**Homo sapiens MNDA Myeloid cell nuclear differentiation antigen**

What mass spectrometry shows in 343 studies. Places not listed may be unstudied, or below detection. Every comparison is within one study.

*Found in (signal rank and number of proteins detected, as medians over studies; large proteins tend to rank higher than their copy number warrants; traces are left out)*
intermediate monocytes; rank 16 of 4100 (1 study)
monocytes (Homo sapiens with Zika virus); rank 19 of 2800 (1 study)
blood neutrophils; rank 28 of 3500 (10 studies, middle half 22 to 44)
low-density neutrophils; rank 31 of 3200 (1 study)
neutrophils; rank 32 of 2900 (5 studies, 21 to 73)
monocytes; rank 38 of 2900 (4 studies, 21 to 75)
peripheral blood leukemia cells; rank 96 of 5600 (3 studies, 86 to 160)
peripheral blood AML blasts; rank 100 of 5500 (1 study)
pelvis bone marrow; rank 110 of 5500 (1 study)
PL-21 cells; rank 120 of 5700 (1 study)
vertebra bone marrow; rank 120 of 5400 (1 study)
pelvis; rank 130 of 5400 (1 study)
vertebra; rank 140 of 5700 (1 study)
AML blasts; rank 160 of 5800 (2 studies, 120 to 200)
SIG-M5 cells; rank 180 of 5800 (1 study)
leukocytes; rank 72 of 880 (1 study)
bone marrow leukemic blasts; rank 120 of 2200 (1 study)
CD34+ hematopoietic stem/progenitor cells; rank 220 of 7000 (1 study)
peripheral blood mononuclear cells; rank 220 of 5900 (5 studies, 94 to 1800)
white blood cells; rank 130 of 2100 (2 studies, 76 to 190)
skull bone marrow; rank 200 of 4300 (1 study)
gingival crevicular fluid; rank 94 of 880 (1 study)
OCI cells; rank 180 of 2900 (1 study)
bone marrow; rank 220 of 3800 (2 studies, 170 to 260)
gingival crevicular fluid (Homo sapiens with microbial community); rank 180 of 2500 (1 study)
bronchoalveolar lavage fluid; rank 210 of 3300 (2 studies, 190 to 230)
uterine fluid; rank 200 of 2400 (1 study)
mature monocyte-derived dendritic cells; rank 260 of 3800 (1 study)
OCI-AML3 cells; rank 280 of 4300 (3 studies, 260 to 390)
mature monocyte-derived dendritic cells (Homo sapiens with human herpesvirus 2); rank 290 of 3800 (1 study)
U1 cells (Homo sapiens with Human immunodeficiency virus 1); rank 370 of 6400 (1 study)
monocyte-derived dendritic cells; rank 210 of 2100 (1 study)
monocyte-derived mature dendritic cells (Homo sapiens with Human alphaherpesvirus 2); rank 290 of 3900 (1 study)
leukemic stem/progenitor cells; rank 420 of 7800 (1 study)
monocyte-derived mature dendritic cells (Homo sapiens with Human alphaherpesvirus 1); rank 300 of 3900 (1 study)
kidney stone; rank 95 of 400 (1 study)
spleen; rank 270 of 3200 (1 study)
acute myeloid leukemia cells; rank 320 of 4300 (1 study)
mature monocyte-derived dendritic cells (Homo sapiens with human herpesvirus 1); rank 300 of 3800 (1 study)
surgical drain fluid; rank 200 of 1700 (1 study)
monocyte-derived mature dendritic cells; rank 310 of 3900 (1 study)
monocyte-derived macrophages; rank 340 of 4300 (9 studies, middle half 290 to 560)
drain fluid; rank 200 of 1500 (1 study)
saliva (microbial community with Homo sapiens); rank 180 of 1100 (1 study)
thrombus; rank 220 of 1800 (2 studies, 190 to 260)
NB4 cells; rank 410 of 4900 (2 studies, 170 to 650)
Mono-Mac-6 cells; rank 460 of 6000 (1 study)
MM6 cells; rank 460 of 5900 (1 study)
sputum; rank 230 of 1400 (4 studies, 160 to 400)
U937 cells; rank 420 of 4900 (5 studies, 250 to 760)
peripheral blood leukocytes; rank 390 of 4100 (1 study)
skull; rank 400 of 4200 (2 studies, 150 to 650)
sonicate fluid; rank 320 of 2700 (1 study)
urinary bladder; rank 250 of 1600 (1 study)
PLB-985 cells; rank 490 of 5900 (1 study)
mobilized peripheral blood CD34+ cells; rank 600 of 8300 (1 study)
wound fluid; rank 190 of 750 (1 study)
OCI-AML2 cells; rank 520 of 5200 (2 studies, 460 to 570)
pleura; rank 560 of 5500 (1 study)
HL-60 cells; rank 500 of 3800 (5 studies, 260 to 1000)
THP-1 cells (Homo sapiens with Semliki Forest virus); rank 580 of 4900 (1 study)
OCI-AML5 cells; rank 650 of 5900 (1 study)
THP-1 cells; rank 610 of 4800 (17 studies, middle half 440 to 780)
liver metastasis; rank 740 of 7000 (1 study)
mural thrombus; rank 370 of 1700 (1 study)
microglia; rank 770 of 7200 (1 study)
bone marrow plasma cells; rank 610 of 4400 (2 studies, 460 to 760)
ML-2 cells; rank 710 of 5800 (1 study)
nasal secretions; rank 350 of 1400 (1 study)
carotid atherosclerotic plaque; rank 670 of 4400 (1 study)
saliva; rank 290 of 820 (7 studies, 190 to 630)
intervertebral disc (Homo sapiens with Mycobacterium tuberculosis); rank 380 of 1400 (1 study)
B cells; rank 570 of 2900 (3 studies, 300 to 1100)
ocular surface; rank 420 of 1600 (1 study)
THP-1 macrophages (Homo sapiens with Vaccinia virus); rank 930 of 7200 (1 study)
macrophages; rank 670 of 3600 (2 studies, 380 to 950)
nasal mucosa; rank 710 of 4000 (1 study)
metastatic pancreatic ductal adenocarcinoma tumor; rank 970 of 7000 (1 study)
pancreatic tumor; rank 830 of 5100 (4 studies, 540 to 1400)
blood; rank 690 of 3400 (1 study)
CD4+CCR6+ T cells; rank 830 of 5000 (1 study)
AML cells; rank 930 of 6000 (3 studies, 85 to 2600)
synovial fluid; rank 270 of 490 (1 study)
skin tumor; rank 280 of 530 (1 study)
circulating osteoprogenitor cells; rank 650 of 2900 (1 study)
cartilage; rank 310 of 620 (1 study)
esophagus; rank 980 of 5800 (3 studies, 750 to 3300)
infected red blood cells (Plasmodium falciparum with Homo sapiens); rank 560 of 1900 (1 study)
tumor-associated macrophages; rank 900 of 4700 (2 studies, 840 to 960)
pancreatic tumor stroma; rank 590 of 1900 (1 study)
THP-1 macrophages; rank 950 of 4900 (7 studies, 440 to 1400)
synovial membrane; rank 1200 of 7000 (1 study)
EOL-1 cells; rank 1100 of 5900 (1 study)
vertebral bone marrow; rank 400 of 760 (1 study)
head and neck squamous cell carcinoma tumor; rank 1400 of 9200 (1 study)
cervix; rank 320 of 460 (1 study)
3D bone model; rank 860 of 3300 (1 study)
CD34+ bone marrow cells; rank 990 of 4100 (1 study)
decidua; rank 680 of 1900 (1 study)
lung; rank 890 of 3200 (10 studies, middle half 660 to 1400)
bile duct; rank 830 of 2800 (2 studies, 500 to 1200)
chronic lymphocytic leukemia cells; rank 1100 of 4000 (2 studies, 650 to 1500)
oral squamous cell carcinoma; rank 1100 of 4600 (1 study)
occipital artery; rank 1100 of 4200 (1 study)
upper respiratory tract swabs (Homo sapiens with Severe acute respiratory syndrome coronavirus 2); rank 600 of 1200 (1 study)
SKM-1 cells; rank 1300 of 6000 (1 study)
glioblastoma; rank 1200 of 4300 (2 studies, 710 to 1600)
gingiva; rank 680 of 1400 (1 study)
thoracic aorta; rank 1500 of 6800 (1 study)
arterial media; rank 470 of 670 (1 study)
exocrine pancreas; rank 1500 of 6700 (1 study)
pancreatic stroma; rank 830 of 2000 (1 study)
tonsil; rank 1100 of 3600 (2 studies, 780 to 1500)
ovarian carcinoma; rank 1300 of 4400 (1 study)
iPSC-derived macrophages; rank 1300 of 4500 (4 studies, 1100 to 1500)
tear fluid; rank 1100 of 3100 (3 studies, 850 to 1100)
colorectal tumor; rank 1300 of 4000 (5 studies, 780 to 1400)
dermis; rank 1000 of 2500 (2 studies, 950 to 1100)
dental plaque (microbial community with Homo sapiens); rank 1000 of 2500 (1 study)
lung tumor; rank 1400 of 4700 (5 studies, 450 to 1500)
gastric tumor tissue immune cells; rank 830 of 1600 (1 study)
skin; rank 1200 of 3600 (8 studies, middle half 1100 to 2100)
iPSC-derived microglia; rank 1500 of 4800 (4 studies, 1000 to 3000)
melanoma; rank 1800 of 7300 (3 studies, 840 to 3800)
tumor interstitial fluid; rank 1000 of 2200 (1 study)
pancreatic tumor epithelium; rank 1200 of 3200 (1 study)
ovarian tumor; rank 1900 of 7300 (3 studies, 1300 to 2000)
adrenal gland; rank 1800 of 6900 (2 studies, 1700 to 1900)
gastric tumor stroma; rank 860 of 1500 (1 study)
distal colon; rank 880 of 1600 (1 study)
gastric tumor tissue; rank 860 of 1500 (1 study)
temporal artery; rank 1500 of 4200 (1 study)
breast tumor; rank 1400 of 3900 (4 studies, 1000 to 2700)
epithelium overlying fibroblastic foci; rank 1200 of 2500 (1 study)
rectal cancer; rank 1500 of 4000 (1 study)
breast; rank 1800 of 5900 (3 studies, 1300 to 2400)
alveoli; rank 900 of 1400 (1 study)
tumor; rank 1900 of 6200 (1 study)
T cells; rank 1400 of 3000 (2 studies, 520 to 2200)
stratum corneum; rank 1500 of 3500 (1 study)
colon; rank 1700 of 4600 (4 studies, 510 to 3000)
lung alveoli; rank 1000 of 1700 (1 study)
colorectal adenoma; rank 2000 of 6300 (2 studies, 1900 to 2100)
oral squamous cell carcinoma tissue; rank 1100 of 1700 (1 study)
umbilical cord blood; rank 1200 of 2200 (1 study)
proximal colon; rank 1000 of 1600 (1 study)
glioblastoma tumor; rank 1500 of 3100 (1 study)
olfactory mucosa; rank 1600 of 3300 (1 study)
lymphoblastoid cells; rank 1700 of 3600 (2 studies, 1500 to 1800)
fibroblastic foci; rank 1400 of 2700 (1 study)
metastatic tumor; rank 1300 of 2100 (1 study)
colon submucosa/wall; rank 1500 of 3000 (1 study)
Burkitt lymphoma tumor; rank 2000 of 4900 (1 study)
exocrine pancreas parenchyma; rank 1400 of 2500 (1 study)
ovary; rank 1400 of 2300 (1 study)
MOLM-13 cells; rank 2300 of 5800 (3 studies, 1900 to 4500)
subcutaneous adipose tissue; rank 2100 of 4800 (2 studies, 1400 to 2700)
CD8+ T cells; rank 1500 of 2400 (2 studies, 1200 to 1800)
colon mucosa; rank 2100 of 4600 (2 studies, 1900 to 2300)
melanoma tumor; rank 1600 of 2700 (1 study)
liver; rank 2200 of 4800 (16 studies, middle half 1500 to 3000)
sperm; rank 2200 of 5000 (3 studies, 600 to 3800)
ileum; rank 1900 of 3500 (1 study)
infrarenal aorta; rank 1600 of 2300 (1 study)
meninges; rank 1700 of 2800 (2 studies, 1300 to 2200)
craniopharyngioma; rank 2000 of 3600 (1 study)
THP-1 cells (Homo sapiens with Mycobacterium marinum); rank 1800 of 3100 (1 study)
MUTZ-3 cells; rank 2200 of 4200 (1 study)
thyroid gland; rank 2200 of 4100 (2 studies, 2000 to 2400)
granulosa cells; rank 2600 of 5700 (1 study)
white matter; rank 3100 of 6900 (1 study)
mitral valve; rank 2000 of 3000 (1 study)
kidney; rank 2500 of 4500 (3 studies, 13 to 3400)
MV4-11 cells; rank 3200 of 6700 (3 studies, 2700 to 4600)
hepatocytes; rank 2800 of 4500 (1 study)
endometrium; rank 2600 of 4000 (1 study)
brain; rank 3200 of 5700 (2 studies, 2400 to 4000)
brainstem; rank 2700 of 4000 (1 study)
aortic valve; rank 2600 of 3800 (1 study)
mesenchymal stem cells; rank 3800 of 7500 (1 study)
right atrium; rank 3200 of 5300 (1 study)
colon goblet cells; rank 3600 of 6800 (1 study)
myocardium; rank 3400 of 6000 (1 study)
Kasumi-1 cells; rank 3400 of 5900 (1 study)
HUVEC; rank 3600 of 6500 (1 study)
left atrium; rank 3300 of 5300 (1 study)
left ventricle; rank 3400 of 5600 (4 studies, 2800 to 4800)
pancreas; rank 3800 of 6400 (2 studies, 3600 to 4000)
cerebral cortex; rank 4100 of 6200 (2 studies, 3600 to 4500)
kidney tubulointerstitium; rank 4400 of 6800 (1 study)
pancreatic neuroendocrine neoplasm; rank 4600 of 7000 (1 study)
GSC456 glioblastoma stem cells; rank 4800 of 7000 (1 study)
pancreatic islets; rank 4800 of 6900 (1 study)
prefrontal cortex; rank 5700 of 8500 (1 study)

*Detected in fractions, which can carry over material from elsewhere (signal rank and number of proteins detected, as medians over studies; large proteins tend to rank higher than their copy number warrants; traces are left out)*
wound fluid, peptide fraction (<30 kDa filtrate); rank 16 of 840 (1 study)
neutrophils, cytosol; rank 47 of 1500 (1 study)
saliva, extracellular vesicles; rank 79 of 1100 (1 study)
neutrophils, neutrophil extracellular traps; rank 53 of 400 (2 studies, 30 to 76)
blood, depleted of abundant proteins; rank 160 of 1100 (1 study)
PLB-985 cells, extracellular vesicles; rank 210 of 1500 (1 study)
PLB-985 cells, extracellular vesicles (Homo sapiens with Aspergillus fumigatus); rank 230 of 1500 (1 study)
stomach, ultrafiltrate below 10 kDa; rank 410 of 1700 (1 study)
HL-60 cells, nucleus; rank 450 of 1900 (1 study)
lung, soluble fraction; rank 500 of 2300 (1 study)
metastatic melanoma tissue, extracellular vesicles; rank 1300 of 6000 (1 study)

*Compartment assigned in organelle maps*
chromatin; THP-1 cells

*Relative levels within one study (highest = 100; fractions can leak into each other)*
Kupffer cells 100
PL-21 cells 100, SIG-M5 cells 75, U-937 cells 49, OCI-AML3 cells 48, down to KG-1 cells 1
COG-LL-356h cells 100, CCRF-SB cells 78, MOLT-3 cells 12, NALM-16 cells 10, down to ALL-PO cells 1
stromal vascular fraction 100, white adipose tissue 3
NOMO-1 cells 100, MOLM-16 cells 32

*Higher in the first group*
ascending colon biopsies from pediatric patients | Crohn's disease affected area vs control | 7.5x (n=32)
ascending colon biopsies from pediatric patients | ulcerative colitis affected area vs control | 6x (n=30)
ascending colon biopsies from pediatric patients | Crohn's disease affected area vs non-affected area | 4.2x (n=32)
human ASC/TERT1 adipose-derived mesenchymal stem cells carrying an empty vector | osteogenic induction for 14 days vs growth medium (day 0), mock control cells | 3.3x (n=3)
large extracellular vesicles isolated from blood plasma of healthy adults | 7 days storage vs immediate processing, citrate tube | quantified only in Citrate 7 d (n=3)
high-abundance-protein-depleted serum from adult humans | COVID-19 patients vs healthy controls | 1.4x (n=7)
extracellular vesicles isolated from the interstitium of human colon tissue | colon tumour vs non-tumour mucosa | 3.6x (n=10)
formalin-fixed paraffin-embedded tissue from colorectal cancer patients | primary colorectal cancer tumour vs normal colon tissue | 2.8x (n=16)
colon tissue from colorectal cancer patients | colorectal cancer tumor vs adjacent normal tissue | 3.7x (n=45)
colon mucosa from surgical resections of humans | inflamed Crohn's disease vs non-IBD control | 4.7x (n=8)
colorectal carcinoma tissue vs colorectal adenoma tissue | colorectal cancer vs adenoma | 2.7x (n=30)
colorectal adenocarcinoma tissue of colorectal cancer patients vs colonic mucosa of colorectal cancer patients | colorectal adenocarcinoma vs matched benign colonic mucosa | 6.7x (n=15)
pan-cytokeratin-positive keratinocytes laser-microdissected from FFPE skin biopsies of people | toxic epidermal necrolysis vs healthy skin | 2.8x (n=5)
CD34-positive hematopoietic stem cells from mobilized peripheral blood of healthy donors, expanded in vitro | 14 days on 2D polystyrene vs day 0 | 3.1x (n=4)
human HL-60 cells | ATRA (10 µM, 72 h) vs no ATRA, wild type | 2.1x (n=2)
ileal biopsies from patients with Crohn's disease | ulcer edge vs paired non-involved tissue | 2.6x (n=8)
infrarenal abdominal aorta tissue from human adults | aneurysm tissue without thrombus vs control aorta | 8.9x (n=5)
laser-microdissected inner epidermis (excluding stratum corneum) of human skin biopsies | lesional vs non-lesional skin of psoriasis patients | 1.9x (n=8)
formalin-fixed paraffin-embedded kidney transplant biopsies from patients | polyomavirus BK nephropathy vs stable graft function control | quantified only in BK nephropathy (n=5, technical repeats)
liver tissue of adults | autoimmune hepatitis vs metabolic dysfunction-associated steatotic liver disease | 1.7x (n=15)
human MOLM-14 acute myeloid leukemia cells | 100 nM crenolanib vs DMSO control | 1.4x (n=3)
human MOLM-14 acute myeloid leukemia cells | crenolanib plus HPI-1 combination vs DMSO control | 1.3x (n=3)
extracellular vesicles secreted by human MOLM-14 acute myeloid leukemia cells | 100 nM crenolanib vs DMSO control | 1.7x (n=3)
extracellular vesicles secreted by human MOLM-14 acute myeloid leukemia cells | 10 nM crenolanib plus 50 nM HPI-1 vs DMSO control | 1.5x (n=3)
in vitro polarized macrophages derived from blood monocytes of healthy donors | M1 polarization (LPS + IFN-gamma) vs M2 polarization (IL-4 + IL-13) | 2x (n=3)
formalin-fixed paraffin-embedded pancreas tissue from people | pancreatic ductal adenocarcinoma vs normal | 6.3x (n=9)
laser-microdissected cells from formalin-fixed prostate tissue of a patient with signet ring cell carcinoma | signet ring carcinoma cells vs non-cancerous epithelial cells | 3.5x (n=3)
skin biopsies of human volunteers | skin incision vs contralateral non-incised skin | 6.8x (n=21)
full-thickness skin biopsies from leg wounds of healthy older adults | 2 days after wounding vs 1 day after wounding | 4.2x (n=14)
full-thickness skin biopsies from leg wounds of healthy older adults | 7 days after wounding vs 1 day after wounding | 3.1x (n=14)
sonicate fluid from arthroplasty components removed at revision surgery from people | periprosthetic joint infection vs non-infectious arthroplasty failure | 10x (n=24)
laser-microdissected grey matter of temporal cortex from human post-mortem brain | semantic dementia vs non-demented controls | 1.7x (n=22)
post-mortem middle temporal lobe grey matter from human donors | late-onset Alzheimer's disease vs age-matched cognitively unimpaired older controls | 1.6x (n=31)
PMA-differentiated human THP-1 macrophages | MVA infection (12 h) vs mock-infected (12 h) | 1.3x (n=2)
PMA-differentiated human THP-1 macrophages | MVA infection with cytosine arabinoside (12 h) vs mock-infected (12 h) | 1.3x (n=2)
human U1 promonocytic cells latently infected with HIV-1 | DON vs untreated | 1.4x (n=3)
culture supernatant of human U937 cells | TNF plus Smac mimetic plus IDN-6556 (3 h) vs untreated | 1.7x (n=4)
culture supernatant of human U937 cells | TNF plus Smac mimetic plus IDN-6556 (7 h) vs untreated | 1.7x (n=4)
tissue-engineered human veins | reconditioning with whole blood vs decellularized | 5.6x (n=15)

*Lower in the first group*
adrenal gland tissue from children | adrenocortical tumour vs normal adrenal tissue | 2.2x (n=32)
primary B cells isolated from human peripheral blood and cultured | EBV infection (2 days) vs uninfected | 1.4x (n=3)
primary B cells isolated from human peripheral blood and cultured | EBV infection (4 days) vs uninfected | 1.8x (n=3)
primary B cells isolated from human peripheral blood and cultured | EBV infection (7 days) vs uninfected | 2.2x (n=3)
primary B cells isolated from human peripheral blood and cultured | EBV infection (14 days) vs uninfected | 2.5x (n=3)
purified blood neutrophil granulocytes from humans | chronic granulomatous disease vs healthy | 1.5x (n=5)
brain microvessels isolated from post-mortem human cortex | development group (neonates and infants) vs children and adults | 3.3x (n=10)
laser-microdissected epithelial cells from human fallopian tube lesions and high-grade serous carcinoma | STIL vs FOXJ1-negative epithelium | 1.6x (n=8)
laser-microdissected epithelial cells from human fallopian tube lesions and high-grade serous carcinoma | invasive carcinoma vs FOXJ1-negative epithelium | 1.9x (n=6)
fresh-frozen tumour tissue from patients with liver or bile duct cancers | hepatocellular carcinoma vs intrahepatic cholangiocarcinoma on normal liver | 8.5x (n=6)
laser-microdissected cells from FFPE lymph node tissue of a patient with composite lymphoma | classical Hodgkin lymphoma cells vs germinal centre B cells | 3.8x (n=4, technical repeats)
laser-microdissected cells from FFPE lymph node tissue of a patient with composite lymphoma | classical Hodgkin lymphoma cells vs small lymphocytic lymphoma cells | 4.6x (n=4, technical repeats)
monocyte-derived myeloid cells from healthy human blood donors vs monocytes from healthy human blood donors | M1 macrophages vs monocytes | 4.9x (n=3)
monocyte-derived myeloid cells from healthy human blood donors vs monocytes from healthy human blood donors | M2 macrophages vs monocytes | 6.8x (n=3)
WHO grade I meningioma tumour tissue from patients | formalin-fixed paraffin-embedded vs fresh frozen preservation | 2.6x (n=8)
erythrocyte membrane vesicles from human donor erythrocytes, purified by ultracentrifugation on a citrate cushion | blood frozen at -80 °C for 21 days vs fresh, ultracentrifuged vesicles | 8.2x (n=3)
chromatin fraction of human U2OS ARH3 knockout cells | olaparib vs DMSO, both ARH3 knockout with 90 min H2O2 | 1.6x (n=4)

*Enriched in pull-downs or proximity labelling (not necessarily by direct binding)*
human cerebrospinal fluid peptides in the flow-through of mixed-mode anion exchange glycopeptide enrichment | nanoparticle set A enrichment vs no nanoparticles | 8.6x (n=2)
anti-FLAG pull-downs from human THP1 cells | FLAG-KANSL2 pull-down vs parental cells without tag | 2x (n=4)
anti-FLAG pull-downs from human THP1 cells | FLAG-KANSL3 pull-down vs parental cells without tag | 2.1x (n=4)
anti-FLAG pull-downs from human THP1 cells | FLAG-KAT8 pull-down vs parental cells without tag | 2.8x (n=4)
nucleic acid affinity pull-downs from lysates of human THP-1 cells | poly(I:C) vs poly(C) | 3x (n=4)
nucleic acid affinity pull-downs from lysates of human THP-1 cells | double-stranded ISD vs single-stranded ISD DNA | 54x (n=3)

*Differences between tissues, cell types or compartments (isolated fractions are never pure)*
guanidine-HCl extracts of thoracic aortic aneurysm tissue from patients | heparin cation exchange peak vs protein extract | 4.5x higher (n=4)
archival FFPE triple-negative breast cancer tissue, laser-microdissected cellular neighborhoods | immune-enriched vs tumor-enriched cellular neighborhood | 22x higher (n=4)
Homo sapiens | CD8+ T cells vs B cells | 2.1x higher (n=4)
cortical brain tissue of healthy adult humans | isolated cerebral vessels vs bulk cortical tissue | 2.2x higher (n=4)
laser-microdissected epithelial cells from human fallopian tube lesions and high-grade serous carcinoma | FOXJ1-positive vs FOXJ1-negative epithelium | 2.3x lower (n=25)
Homo sapiens | low-density vs normal-density neutrophils, both from G-CSF-treated donors | 2x lower (n=6)
Homo sapiens | monocytes vs CD8+ T cells | 28x higher (n=4)
Homo sapiens | stroma vs tumor epithelium | 2.8x higher (n=15)
Homo sapiens | subacromial bursa vs supraspinatus tendon | 1.4x higher (n=7)
Homo sapiens | whole adipose tissue vs stromal vascular fraction | 18x lower (n=7)